Mus musculus ATP-dependent RNA helicase DDX25 (Ddx25)

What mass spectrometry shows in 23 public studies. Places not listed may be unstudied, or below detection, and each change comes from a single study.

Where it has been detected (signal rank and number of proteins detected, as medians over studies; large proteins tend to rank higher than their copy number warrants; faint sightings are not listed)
round spermatids [rank 690 of 6100 (2 studies, 450 to 920)]
testis [rank 1100 of 5500 (6 studies, 470 to 4700)]
quadriceps muscle [rank 1400 of 4000 (1 study)]
cortical thymic epithelial cells [rank 1500 of 2900 (1 study)]
spermatocytes [rank 2800 of 7000 (1 study)]
MIN6 cells [rank 3100 of 8300 (1 study)]
spermatogonia [rank 3300 of 7300 (1 study)]
midbrain [rank 3100 of 5100 (1 study)]
striatum [rank 4000 of 7200 (2 studies, 3700 to 4400)]
cortical neurons [rank 4100 of 6900 (1 study)]
brain [rank 5300 of 9400 (3 studies, 4000 to 6300)]
thalamus [rank 5600 of 8800 (1 study)]
primary neurons [rank 5800 of 9200 (1 study)]

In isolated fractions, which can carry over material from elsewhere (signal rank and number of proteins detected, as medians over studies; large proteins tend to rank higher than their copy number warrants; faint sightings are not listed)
pachytene/diplotene/diakinesis spermatocytes, chromatin [rank 340 of 2000 (1 study)]
embryonic stem cells, chromatin [rank 2200 of 7900 (1 study)]
hippocampus, cytosol [rank 2300 of 7800 (1 study)]

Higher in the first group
sorted male germ cells from mouse testis; early pachytene vs zygotene spermatocytes: 1.7-fold (n=3)
sorted male germ cells from mouse testis; early diplotene vs late pachytene spermatocytes: 1.6-fold (n=3)